p62 S351A knock-in versus wild-type p62 in Atg7-deficient mouse liver cytoplasm

Phosphorylation of p62 at Ser351 (Ser349 in human) strengthens its binding to KEAP1. Knocking in an alanine at this site weakens KEAP1 capture in p62 bodies. Both groups lack Atg7 in hepatocytes, so the comparison isolates the effect of weaker p62-KEAP1 binding on the autophagy-deficient liver.

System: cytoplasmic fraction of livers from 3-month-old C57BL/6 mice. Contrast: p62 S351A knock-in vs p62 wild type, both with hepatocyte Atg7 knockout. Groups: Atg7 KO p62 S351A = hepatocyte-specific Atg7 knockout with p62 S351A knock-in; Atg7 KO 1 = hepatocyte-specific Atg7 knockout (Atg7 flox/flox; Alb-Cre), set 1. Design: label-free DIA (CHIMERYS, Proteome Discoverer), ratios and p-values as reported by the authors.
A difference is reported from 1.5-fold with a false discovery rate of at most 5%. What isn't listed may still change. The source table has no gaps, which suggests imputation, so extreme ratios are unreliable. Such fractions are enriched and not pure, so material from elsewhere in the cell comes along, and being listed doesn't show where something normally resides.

Of 6610 proteins compared, 91 were higher and 47 lower in “Atg7 KO p62 S351A” than in “Atg7 KO 1”.

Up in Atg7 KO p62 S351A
symbol	description	fold
Cul9	Cullin-9	85-fold
Sult2a8	Sulfotransferase 2A8	80-fold
Mup2	Major urinary protein 2	45-fold
Notch1	Neurogenic locus notch homolog protein 1	35-fold
Mup3	Major urinary protein 3	30-fold
Cdo1	Cysteine dioxygenase type 1	27-fold
Cyp2c54	Cytochrome P450 2C54	21-fold
Ca14	Carbonic anhydrase 14	9-fold
Cyp4a10	Cytochrome P450 4A10	8.7-fold
Adh4	All-trans-retinol dehydrogenase [NAD(+)] ADH4	8.5-fold
Oat	Ornithine aminotransferase, mitochondrial	8.1-fold
Ces3a	Carboxylesterase 3A	7.2-fold
Paqr9	Membrane progesterone receptor epsilon	5.6-fold
Tle5	TLE family member 5	5.3-fold
Ca3	Carbonic anhydrase 3	5.3-fold
Cmah	Cytidine monophosphate-N-acetylneuraminic acid hydroxylase	5-fold
Cyp2c50	Cytochrome P450 2C50	4.9-fold
Glul	Glutamine synthetase	4.5-fold
Aspa	Aspartoacylase	3.7-fold
Plin5	Perilipin-5	3.6-fold
C8g	Complement component C8 gamma chain	3.5-fold
Hyal1	Hyaluronidase-1	3.5-fold
Slc10a1	Hepatic sodium/bile acid cotransporter	3.3-fold
Slc25a21	Mitochondrial 2-oxodicarboxylate carrier	3.1-fold
Rgn	Regucalcin	3-fold
Cyp3a11	Cytochrome P450 3A11	3-fold
Slc16a2	Monocarboxylate transporter 8	3-fold
Slc2a9	Solute carrier family 2, facilitated glucose transporter member 9	3-fold
Atp11c	Phospholipid-transporting ATPase 11C	3-fold
Acox1	Peroxisomal acyl-coenzyme A oxidase 1	2.9-fold
Cyp2e1	Cytochrome P450 2E1	2.8-fold
Cyp2j5	Cytochrome P450 2J5	2.8-fold
Fabp1	Fatty acid-binding protein, liver	2.8-fold
Nat8f1	N-acetyltransferase 8F1	2.8-fold
Mgll	Monoglyceride lipase	2.7-fold
Slc22a1	Solute carrier family 22 member 1	2.7-fold
Slco2b1	Solute carrier organic anion transporter family member 2B1	2.7-fold
Slc2a2	Solute carrier family 2, facilitated glucose transporter member 2	2.7-fold
Lgals9	Galectin-9	2.5-fold
Amy1	Alpha-amylase 1	2.5-fold
Abcb11	Bile salt export pump	2.3-fold
Enpep	Glutamyl aminopeptidase	2.3-fold
Elovl5	Very long chain fatty acid elongase 5	2.3-fold
Nherf1	Na(+)/H(+) exchange regulatory cofactor NHE-RF1	2.3-fold
Ugt3a1	UDP-glucuronosyltransferase 3A1	2.3-fold
Ass1	Argininosuccinate synthase	2.2-fold
Sfxn5	Sideroflexin-5	2.2-fold
Ggact	Gamma-glutamylaminecyclotransferase	2.2-fold
Aqp9	Aquaporin-9	2.2-fold
Fads2	Acyl-CoA 6-desaturase	2.2-fold
Nat8f2	N-acetyltransferase family 8 member 2	2.2-fold
Mrpl21	Large ribosomal subunit protein bL21m	2.1-fold
Atg16l1	Autophagy-related protein 16-1	2.1-fold
Smpd1	Sphingomyelin phosphodiesterase	2.1-fold
Rbpms2	RNA-binding protein with multiple splicing 2	2-fold
Ece1	Endothelin-converting enzyme 1	2-fold
Sult1b1	Sulfotransferase 1B1	2-fold
Hykk	Hydroxylysine kinase	2-fold
Tmem214	Transmembrane protein 214	2-fold
Pdzk1	Na(+)/H(+) exchange regulatory cofactor NHE-RF3	2-fold
Suox	Sulfite oxidase, mitochondrial	1.9-fold
Cobll1	Cordon-bleu protein-like 1	1.9-fold
Eva1a	Protein eva-1 homolog A	1.9-fold
Abca6	ATP-binding cassette sub-family A member 6	1.9-fold
Abcc6	ATP-binding cassette sub-family C member 6	1.8-fold
Apoa5	Apolipoprotein A-V	1.8-fold
Pacsin3	Protein kinase C and casein kinase II substrate protein 3	1.8-fold
Pcmtd1	Protein-L-isoaspartate O-methyltransferase domain-containing protein 1	1.8-fold
Bckdhb	2-oxoisovalerate dehydrogenase subunit beta, mitochondrial	1.8-fold
Bckdha	2-oxoisovalerate dehydrogenase subunit alpha, mitochondrial	1.8-fold
Mcrip2	MAPK regulated corepressor interacting protein 2	1.8-fold
Septin10	Septin-10	1.7-fold
Selenoo	Protein adenylyltransferase SelO, mitochondrial	1.7-fold
Phka2	Phosphorylase b kinase regulatory subunit alpha, liver isoform	1.7-fold
Haao	3-hydroxyanthranilate 3,4-dioxygenase	1.7-fold
Vwa8	von Willebrand factor A domain-containing protein 8	1.7-fold
Aspdh	Aspartate dehydrogenase domain-containing protein	1.7-fold
Gnmt	Glycine N-methyltransferase	1.7-fold
Dpp4	Dipeptidyl peptidase 4	1.7-fold
Pnpla8	Calcium-independent phospholipase A2-gamma	1.7-fold
Ces1f	Carboxylesterase 1F	1.6-fold
Hmgcs2	Hydroxymethylglutaryl-CoA synthase, mitochondrial	1.6-fold
Iqgap2	Ras GTPase-activating-like protein IQGAP2	1.6-fold
Tst	Thiosulfate sulfurtransferase	1.6-fold
Cpox	Oxygen-dependent coproporphyrinogen-III oxidase, mitochondrial	1.6-fold
Fgg	Fibrinogen gamma chain	1.6-fold
Dhrs1	Dehydrogenase/reductase SDR family member 1	1.6-fold
Gcdh	Glutaryl-CoA dehydrogenase, mitochondrial	1.5-fold
Ahcy	Adenosylhomocysteinase	1.5-fold
Mmut	Methylmalonyl-CoA mutase, mitochondrial	1.5-fold
Cpt1a	Carnitine O-palmitoyltransferase 1, liver isoform	1.5-fold

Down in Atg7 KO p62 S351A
gene	name	fold
Il36g	Interleukin-36 gamma	18-fold
Panx1	Pannexin-1	10-fold
Lysmd2	LysM and putative peptidoglycan-binding domain-containing protein 2	8.1-fold
Ggt1	Glutathione hydrolase 1 proenzyme	7-fold
Bag2	BAG family molecular chaperone regulator 2	6.3-fold
Styk1	Tyrosine-protein kinase STYK1	4.9-fold
Naip2	Baculoviral IAP repeat-containing protein 1b	4.7-fold
Abcc1	Multidrug resistance-associated protein 1	4.7-fold
Gipc2	PDZ domain-containing protein GIPC2	4.5-fold
Mogat2	2-acylglycerol O-acyltransferase 2	4.1-fold
Slc1a4	Neutral amino acid transporter A	4-fold
Lpxn	Leupaxin	3.2-fold
Lpin3	Phosphatidate phosphatase LPIN3	3.1-fold
Them6	Protein THEM6	3-fold
Cbr3	Carbonyl reductase [NADPH] 3	2.9-fold
Stk10	Serine/threonine-protein kinase 10	2.8-fold
Arl6ip5	PRA1 family protein 3	2.5-fold
Pgd	6-phosphogluconate dehydrogenase, decarboxylating	2.5-fold
Psph	Phosphoserine phosphatase	2.3-fold
Uxs1	UDP-glucuronic acid decarboxylase 1	2.2-fold
Gsr	Glutathione reductase, mitochondrial	2.2-fold
Cstb	Cystatin-B	2.1-fold
Aprt	Adenine phosphoribosyltransferase	2.1-fold
Ubqln2	Ubiquilin-2	2-fold
Gstm4	Glutathione S-transferase Mu 4	2-fold
Gsta4	Glutathione S-transferase A4	1.9-fold
Gss	Glutathione synthetase	1.9-fold
Gclm	Glutamate--cysteine ligase regulatory subunit	1.9-fold
Ugdh	UDP-glucose 6-dehydrogenase	1.9-fold
Setd6	N-lysine methyltransferase SETD6	1.8-fold
Gsta1	Glutathione S-transferase A1	1.8-fold
Chchd5	Coiled-coil-helix-coiled-coil-helix domain-containing protein 5	1.8-fold
Vat1	Synaptic vesicle membrane protein VAT-1 homolog	1.8-fold
Txnrd1	Thioredoxin reductase 1, cytoplasmic	1.8-fold
Gclc	Glutamate--cysteine ligase catalytic subunit	1.8-fold
Blvrb	Flavin reductase (NADPH)	1.7-fold
Nae1	NEDD8-activating enzyme E1 regulatory subunit	1.7-fold
Zpr1	Zinc finger protein ZPR1	1.7-fold
Ubqln4	Ubiquilin-4	1.7-fold
Mif	Macrophage migration inhibitory factor	1.7-fold
Esd	S-formylglutathione hydrolase	1.6-fold
Eif2d	Eukaryotic translation initiation factor 2D	1.6-fold
Tor1b	Torsin-1B	1.6-fold
Ugp2	UTP--glucose-1-phosphate uridylyltransferase	1.6-fold
Ero1a	ERO1-like protein alpha	1.5-fold
Tex2	Testis-expressed protein 2	1.5-fold
Txn	Thioredoxin	1.5-fold

Glutathione synthesis and NRF2 target enzymes (Gclc, Gclm, Gss, Gsr, Pgd, Ugdh, Txn, Gsta4) are lower with the mutant, but only about two-fold. Proteins that fall in Atg7-deficient liver, including major urinary proteins, Cdo1, Cyp2c54 and Sult2a8, are higher in the mutant.